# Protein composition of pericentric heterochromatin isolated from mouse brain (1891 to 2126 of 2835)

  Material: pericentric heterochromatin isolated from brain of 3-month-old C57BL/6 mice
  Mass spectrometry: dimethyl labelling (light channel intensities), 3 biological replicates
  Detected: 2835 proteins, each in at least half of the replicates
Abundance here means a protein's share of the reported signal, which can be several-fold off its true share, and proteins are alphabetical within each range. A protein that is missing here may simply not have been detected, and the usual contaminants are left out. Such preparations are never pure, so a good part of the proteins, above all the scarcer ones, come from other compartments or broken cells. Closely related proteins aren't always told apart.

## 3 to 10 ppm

| symbol | name | annotated in |
| --- | --- | --- |
| Abcd3 | ATP-binding cassette sub-family D member 3 | peroxisome |
| Abcf3 | ATP-binding cassette sub-family F member 3 |  |
| Ablim2 | Actin-binding LIM protein 2 | cytoplasm |
| Acsl3 | Fatty acid CoA ligase Acsl3 | mitochondrion and peroxisome |
| Acsl6 | Long-chain-fatty-acid--CoA ligase 6 | mitochondrion and peroxisome |
| Adnp2 | Activity-dependent neuroprotector homeobox protein 2 | nucleus |
| Agpat3 | 1-acyl-sn-glycerol-3-phosphate acyltransferase gamma | endoplasmic reticulum and nucleus |
| Agpat4 | 1-acyl-sn-glycerol-3-phosphate acyltransferase delta | endoplasmic reticulum |
| Aldoc | Fructose-bisphosphate aldolase C |  |
| Alg10b | Dol-P-Glc:Glc(2)Man(9)GlcNAc(2)-PP-Dol alpha-1,2-glucosyltransferase | endoplasmic reticulum |
| Alkbh5 | RNA demethylase ALKBH5 | nucleus |
| Ambra1 | Activating molecule in BECN1-regulated autophagy protein 1 | endoplasmic reticulum and cytoplasm |
| Anapc2 | Anaphase-promoting complex subunit 2 |  |
| Arfgap1 | ADP-ribosylation factor GTPase-activating protein 1 | cytoplasm and Golgi |
| Arid4b | AT-rich interactive domain-containing protein 4B | nucleus |
| Arih2 | E3 ubiquitin-protein ligase ARIH2 | nucleus and cytoplasm |
| Arl6ip5 | PRA1 family protein 3 | endoplasmic reticulum and cell membrane |
| Ascc3 | Activating signal cointegrator 1 complex subunit 3 | nucleus and cytoplasm |
| Asns | Asparagine synthetase [glutamine-hydrolyzing] |  |
| Atad2 | ATPase family AAA domain-containing protein 2 | nucleus |
| Atl2 | Atlastin-2 | endoplasmic reticulum |
| Atp5mf | ATP synthase F(0) complex subunit f, mitochondrial | mitochondrion |
| Atp6ap2 | Renin receptor | endoplasmic reticulum and lysosome |
| Atp6v1f | V-type proton ATPase subunit F | cytoplasmic vesicle and secretory vesicle |
| Bap1 | Ubiquitin carboxyl-terminal hydrolase BAP1 | cytoplasm and nucleus |
| Bhlhe40 | Class E basic helix-loop-helix protein 40 | cytoplasm and nucleus |
| Bicra | BRD4-interacting chromatin-remodeling complex-associated protein | nucleus |
| Bms1 | BMS1 homolog, ribosome assembly protein (Yeast) |  |
| Bysl | Bystin | cytoplasm and nucleus |
| C2cd4c | C2 calcium-dependent domain-containing protein 4C |  |
| Camk1 | Calcium/calmodulin-dependent protein kinase type 1 | cytoplasm and nucleus |
| Cbfa2t3 | Protein CBFA2T3 | nucleus and nucleolus |
| Ccsap | Centriole, cilia and spindle-associated protein | cytoplasm and cytoskeleton |
| Cct3 | T-complex protein 1 subunit gamma | cytoplasm |
| Cct4 | T-complex protein 1 subunit delta | cytoplasm and melanosome |
| Cct5 | T-complex protein 1 subunit epsilon | cytoplasm and cytoskeleton |
| Cct8 | T-complex protein 1 subunit theta | cytoplasm and cytoskeleton |
| Cdc27 | Cell division cycle protein 27 homolog | nucleus and cytoplasm |
| Cdc42bpa | Serine/threonine-protein kinase MRCK alpha | cytoplasm and cell projection |
| Cdipt | CDP-diacylglycerol--inositol 3-phosphatidyltransferase | endoplasmic reticulum and cell membrane |
| Cdk17 | Cyclin-dependent kinase 17 |  |
| Celf5 | CUGBP, Elav-like family member 5 |  |
| Cfap20 | Cilia- and flagella-associated protein 20 | nucleus and cytoplasm |
| Cfl1 | Cofilin-1 | nucleus and cytoplasm |
| Chd9 | Chromodomain-helicase-DNA-binding protein 9 | cytoplasm and nucleus |
| Clasrp | CLK4-associating serine/arginine rich protein | nucleus and nucleoplasm |
| Cog2 | Conserved oligomeric Golgi complex subunit 2 | Golgi |
| Cog7 | Conserved oligomeric Golgi complex subunit 7 | Golgi |
| Coq6 | Ubiquinone biosynthesis monooxygenase COQ6, mitochondrial | mitochondrion and Golgi |
| Crebrf | CREB3 regulatory factor | nucleus |
| Crtc1 | CREB-regulated transcription coactivator 1 | cytoplasm and nucleus |
| Cul1 | Cullin-1 |  |
| Cul4a | Cullin-4A |  |
| Cyb5r3 | NADH-cytochrome b5 reductase 3 | endoplasmic reticulum and mitochondrion |
| Daxx | Death domain-associated protein 6 | cytoplasm and nucleus |
| Dbp | D site-binding protein | nucleus |
| Dcakd | Dephospho-CoA kinase domain-containing protein |  |
| Dcun1d5 | DCN1-like protein 5 | nucleus and cytoplasm |
| Ddx19a | ATP-dependent RNA helicase DDX19A | cytoplasm and nucleus |
| Ddx47 | Probable ATP-dependent RNA helicase DDX47 | nucleus and nucleolus |
| Ddx51 | ATP-dependent RNA helicase DDX51 | nucleus and nucleolus |
| Dld | Dihydrolipoyl dehydrogenase, mitochondrial | mitochondrion and nucleus |
| Dlst | Dihydrolipoyllysine-residue succinyltransferase component of 2-oxoglutarate dehydrogenase complex, mitochondrial | mitochondrion and nucleus |
| Dmtf1 | Cyclin-D-binding Myb-like transcription factor 1 | nucleus |
| Dnaja3 | DnaJ homolog subfamily A member 3, mitochondrial | mitochondrion and cytoplasm |
| Dnajb5 | DnaJ homolog subfamily B member 5 |  |
| Drg1 | Developmentally-regulated GTP-binding protein 1 | nucleus and cytoplasm |
| Dynlrb1 | Dynein light chain roadblock-type 1 | cytoplasm and cytoskeleton |
| E2f3 | Transcription factor E2F3 | nucleus |
| E2f4 | Transcription factor E2F4 | nucleus |
| Ecpas | Proteasome adapter and scaffold protein ECM29 | endoplasmic reticulum and endosome |
| Eif1 | Eukaryotic translation initiation factor 1 | cytoplasm |
| Eif2s3x | Eukaryotic translation initiation factor 2 subunit 3, X-linked | cytoplasm and cytosol |
| Eif5a/Eif5a2 | Eukaryotic translation initiation factor 5A-1 | cytoplasm and nucleus |
| Elp3 | Elongator complex protein 3 | cytoplasm and nucleus |
| Enpp6 | Glycerophosphocholine cholinephosphodiesterase ENPP6 | cell membrane |
| Ep300 | Histone acetyltransferase p300 | cytoplasm and nucleus |
| Ermp1 | Endoplasmic reticulum metallopeptidase 1 | endoplasmic reticulum |
| Exoc7 | Exocyst complex component 7 | cytoplasm and cytosol |
| Exoc8 | Exocyst complex component 8 | cytoplasm and perinuclear region |
| Exog | Nuclease EXOG, mitochondrial | mitochondrion |
| Exosc2 | Exosome complex component RRP4 | cytoplasm and nucleus |
| Fam118a | Protein FAM118A | membrane |
| Fhip1b | FHF complex subunit HOOK-interacting protein 1B |  |
| Fn1 | Fibronectin | secreted and extracellular space |
| Fosb | Protein FosB | nucleus |
| Fra10ac1 | Protein FRA10AC1 homolog | nucleus |
| Fto | Alpha-ketoglutarate-dependent dioxygenase FTO | nucleus and cytoplasm |
| G3bp1 | Ras GTPase-activating protein-binding protein 1 | cytoplasm and cytosol |
| Gabrb2 | Gamma-aminobutyric acid receptor subunit beta-2 | postsynaptic cell membrane and cell membrane |
| Gnl1 | Guanine nucleotide-binding protein-like 1 |  |
| Gpaa1 | GPI-anchor transamidase component GPAA1 | endoplasmic reticulum |
| Gphn | Gephyrin | postsynaptic cell membrane and cell membrane |
| Grk2 | Beta-adrenergic receptor kinase 1 | cytoplasm and cell membrane |
| Gtf2e1 | General transcription factor IIE subunit 1 | nucleus |
| Haghl | Hydroxyacylglutathione hydrolase-like protein |  |
| Hapln4 | Hyaluronan and proteoglycan link protein 4 | secreted and extracellular space |
| Hat1 | Histone acetyltransferase type B catalytic subunit | nucleus and mitochondrion |
| Hdgf | Hepatoma-derived growth factor | nucleus and cytoplasm |
| Hmgb3 | High mobility group protein B3 | nucleus and chromosome |
| Hmox2 | Heme oxygenase 2 | microsome membrane and endoplasmic reticulum |
| Hpcal1 | Hippocalcin-like protein 1 | membrane |
| Hspa1a/Hspa1b | Heat shock 70 kDa protein 1A | cytoplasm and nucleus |
| Hspa9 | Stress-70 protein, mitochondrial | mitochondrion and nucleus |
| Hyou1 | Hypoxia up-regulated protein 1 | endoplasmic reticulum |
| Ilvbl | 2-hydroxyacyl-CoA lyase 2 | endoplasmic reticulum |
| Ino80e | INO80 complex subunit E |  |
| Ints12 | Integrator complex subunit 12 | nucleus |
| Ints15 | Integrator complex subunit 15 | nucleus and chromosome |
| Kansl1 | KAT8 regulatory NSL complex subunit 1 | nucleus and chromosome |
| Kansl2 | KAT8 regulatory NSL complex subunit 2 | nucleus and mitochondrion |
| Kat2b | Histone acetyltransferase KAT2B | nucleus and cytoplasm |
| Kif5c | Kinesin heavy chain isoform 5C | cytoplasm and cytoskeleton |
| Klhl7 | Kelch-like protein 7 | nucleus and cytoplasm |
| L3mbtl3 | Lethal(3)malignant brain tumor-like protein 3 | nucleus |
| Larp4b | La-related protein 4B | cytoplasm and cytosol |
| Ldhb | L-lactate dehydrogenase B chain | cytoplasm and mitochondrion |
| Lemd2 | LEM domain-containing protein 2 | nucleus and cytoplasm |
| LRWD1 | Leucine-rich repeat and WD repeat-containing protein 1 | nucleus and chromosome |
| Lsm11 | U7 snRNA-associated Sm-like protein LSm11 | nucleus |
| Mak16 | Protein MAK16 homolog | nucleus and nucleolus |
| Matk | Megakaryocyte-associated tyrosine-protein kinase | cytoplasm and membrane |
| Med12l | Mediator of RNA polymerase II transcription subunit 12-like protein | nucleus |
| Med26 | Mediator of RNA polymerase II transcription subunit 26 | nucleus |
| Med27 | Mediator of RNA polymerase II transcription subunit 27 | nucleus |
| Med28 | Mediator of RNA polymerase II transcription subunit 28 | nucleus and cytoplasm |
| Med30 | Mediator of RNA polymerase II transcription subunit 30 | nucleus |
| Med6 | Mediator of RNA polymerase II transcription subunit 6 | nucleus |
| Mphosph10 | U3 small nucleolar ribonucleoprotein protein MPP10 | nucleus and nucleolus |
| Mphosph6 | M-phase phosphoprotein 6 | nucleus and nucleolus |
| Mrtfb | Myocardin-related transcription factor B | nucleus |
| Msantd4 | Myb/SANT-like DNA-binding domain-containing protein 4 |  |
| Msi1 | RNA-binding protein Musashi homolog 1 | cytoplasm and nucleus |
| Mtor | Serine/threonine-protein kinase mTOR | lysosome and endoplasmic reticulum |
| Nap1l3 | Nucleosome assembly protein 1-like 3 | nucleus and cytoplasm |
| Nap1l4 | Nucleosome assembly protein 1-like 4 | nucleus and cytoplasm |
| Ncald | Neurocalcin-delta |  |
| Nckipsd | NCK-interacting protein with SH3 domain | nucleus |
| Ndufa5 | NADH dehydrogenase [ubiquinone] 1 alpha subcomplex subunit 5 | mitochondrion |
| Ndufb5 | NADH dehydrogenase [ubiquinone] 1 beta subcomplex subunit 5, mitochondrial | mitochondrion |
| Nedd4 | E3 ubiquitin-protein ligase NEDD4 | cytoplasm and nucleus |
| Ngef | Ephexin-1 | cytoplasm and membrane |
| Nisch | Nischarin | cell membrane and cytoplasm |
| Nop16 | Nucleolar protein 16 | nucleus and nucleolus |
| Nptxr | Neuronal pentraxin receptor | membrane |
| Nr4a3 | Nuclear receptor subfamily 4 group A member 3 | nucleus |
| Nsmce2 | E3 SUMO-protein ligase NSE2 | nucleus and chromosome |
| Nudcd3 | NudC domain-containing protein 3 |  |
| Olig2 | Oligodendrocyte transcription factor 2 | nucleus and cytoplasm |
| Omg | Oligodendrocyte-myelin glycoprotein | cell membrane |
| Opa1 | Dynamin-like GTPase OPA1, mitochondrial | mitochondrion |
| Pcgf1 | Polycomb group RING finger protein 1 | nucleus |
| Pcyox1 | Prenylcysteine oxidase 1 | lysosome |
| Pde4d | 3',5'-cyclic-AMP phosphodiesterase 4D | cytoplasm and membrane |
| Pelo | Protein pelota homolog | cytoplasm |
| Pias4 | E3 SUMO-protein ligase PIAS4 | nucleus and pml body |
| Pja2 | E3 ubiquitin-protein ligase Praja-2 | cytoplasm and cell membrane |
| Pnck | Calcium/calmodulin-dependent protein kinase type 1B | cytoplasm and nucleus |
| Pnkd | Probable thioesterase PNKD | cell membrane and mitochondrion |
| Pnpla6 | Patatin-like phospholipase domain-containing protein 6 | endoplasmic reticulum |
| Ppil4 | Peptidyl-prolyl cis-trans isomerase-like 4 | nucleus |
| Prkdc | DNA-dependent protein kinase catalytic subunit | nucleus and nucleolus |
| Psmd13 | 26S proteasome non-ATPase regulatory subunit 13 |  |
| Pum2 | Pumilio homolog 2 | cytoplasm and cytoplasmic granule |
| Rab10 | Ras-related protein Rab-10 | cytoplasmic vesicle membrane and Golgi |
| Rab5c | Ras-related protein Rab-5C | cell membrane and early endosome membrane |
| Raver2 | Ribonucleoprotein PTB-binding 2 | nucleus and cytoplasm |
| Rbm7 | RNA-binding protein 7 | nucleus and nucleoplasm |
| Rbms1 | RNA-binding motif, single-stranded-interacting protein 1 | nucleus |
| Rcor3 | REST corepressor 3 | nucleus |
| Rlf | Rearranged L-myc fusion sequence |  |
| Rmnd5a | E3 ubiquitin-protein ligase RMND5A | nucleus and nucleoplasm |
| Rngtt | mRNA-capping enzyme | nucleus |
| Rtf2 | Replication termination factor 2 | chromosome |
| Rxra | Retinoic acid receptor RXR-alpha | nucleus and cytoplasm |
| Samm50 | Sorting and assembly machinery component 50 homolog | mitochondrion and cytoplasm |
| Scaf4 | SR-related and CTD-associated factor 4 | nucleus |
| Scoc | Short coiled-coil protein | Golgi and cytoplasm |
| Scyl1 | N-terminal kinase-like protein | cytoplasm and cytoskeleton |
| Sdf2l1 | Stromal cell-derived factor 2-like protein 1 | endoplasmic reticulum |
| Sdhb | Succinate dehydrogenase [ubiquinone] iron-sulfur subunit, mitochondrial | mitochondrion |
| Sec11a | Signal peptidase complex catalytic subunit SEC11A | endoplasmic reticulum |
| Sgpl1 | Sphingosine-1-phosphate lyase 1 | endoplasmic reticulum |
| Sirt6 | NAD-dependent protein deacylase sirtuin-6 | nucleus and chromosome |
| Slc25a22 | Mitochondrial glutamate carrier 1 | mitochondrion |
| Slmap | Sarcolemmal membrane-associated protein | cell membrane and sarcolemma |
| Smad4 | Mothers against decapentaplegic homolog 4 | cytoplasm and nucleus |
| Smc5 | Structural maintenance of chromosomes protein 5 | nucleus and chromosome |
| Smyd3 | Histone-lysine N-methyltransferase SMYD3 | cytoplasm and nucleus |
| Snap25 | Synaptosomal-associated protein 25 | cytoplasm and perinuclear region |
| Snx15 | Sorting nexin-15 | cytoplasm and membrane |
| Soat1 | Sterol O-acyltransferase 1 | endoplasmic reticulum |
| Srp19 | Signal recognition particle 19 kDa protein | cytoplasm and nucleus |
| Srpk2 | SRSF protein kinase 2 | cytoplasm and nucleus |
| St7 | Suppressor of tumorigenicity 7 protein | membrane |
| Stat5b | Signal transducer and activator of transcription 5B | cytoplasm and nucleus |
| Stim1 | Stromal interaction molecule 1 | cell membrane and endoplasmic reticulum |
| Stxbp6 | Syntaxin-binding protein 6 | cytoplasm and membrane |
| Surf6 | Surfeit locus protein 6 | nucleus and nucleoplasm |
| Tars3 | Threonine--tRNA ligase 2, cytoplasmic | cytoplasm and nucleus |
| Tasor2 | Protein TASOR 2 |  |
| Tcf12 | Transcription factor 12 | nucleus |
| Tcp11l1 | T-complex protein 11-like protein 1 |  |
| Tfpt | TCF3 fusion partner homolog | nucleus |
| Thap12 | 52 kDa repressor of the inhibitor of the protein kinase |  |
| Timm9 | Mitochondrial import inner membrane translocase subunit Tim9 | mitochondrion |
| Tlk2 | Serine/threonine-protein kinase tousled-like 2 | nucleus and nucleoplasm |
| Tpd52l2 | Tumor protein D54 |  |
| Trim27 | Zinc finger protein RFP | nucleus and cytoplasm |
| Trim32 | E3 ubiquitin-protein ligase TRIM32 | cytoplasm |
| Trim35 | E3 ubiquitin-protein ligase TRIM35 | cytoplasm and nucleus |
| Trio | Triple functional domain protein | cytoplasm and cell projection |
| Trnau1ap | tRNA selenocysteine 1-associated protein 1 | nucleus and cytoplasm |
| Trnt1 | CCA tRNA nucleotidyltransferase 1, mitochondrial | mitochondrion and cytoplasm |
| Trub1 | Pseudouridylate synthase TRUB1 | nucleus and cytoplasm |
| Tspyl5 | Testis-specific Y-encoded-like protein 5 |  |
| Ttc33 | Tetratricopeptide repeat protein 33 |  |
| U2af1l4 | Splicing factor U2AF 26 kDa subunit | nucleus and cytoplasm |
| Ubn1 | Ubinuclein-1 | nucleus and nucleoplasm |
| Ufsp2 | Ufm1-specific protease 2 | endoplasmic reticulum and cytoplasm |
| Usp10 | Ubiquitin carboxyl-terminal hydrolase 10 | cytoplasm and nucleus |
| Vma22 | Vacuolar ATPase assembly protein VMA22 | endosome and lysosome |
| Vps11 | Vacuolar protein sorting-associated protein 11 homolog | late endosome membrane and lysosome |
| Vps45 | Vacuolar protein sorting-associated protein 45 | Golgi and endosome membrane |
| Wac | WW domain-containing adapter protein with coiled-coil | nucleus |
| Wdr7 | WD repeat-containing protein 7 |  |
| Ywhaq | 14-3-3 protein theta | cytoplasm |
| Zbtb33 | Transcriptional regulator Kaiso | nucleus |
| Zc3hc1 | Zinc finger C3HC-type protein 1 | nucleus |
| Zfhx3 | Zinc finger homeobox protein 3 | nucleus and cytoplasm |
| Zfp62 | Zinc finger protein 62 | nucleus |
| Znf827 | Zinc finger protein 827 | nucleus and chromosome |
| Znf865 | Zinc finger protein 865 | nucleus |
| Zranb2 | Zinc finger Ran-binding domain-containing protein 2 | nucleus |
| Zscan26 | Zinc finger and SCAN domain-containing protein 26 | nucleus |
| Zswim8 | Zinc finger SWIM domain-containing protein 8 | cytoplasm and cytosol |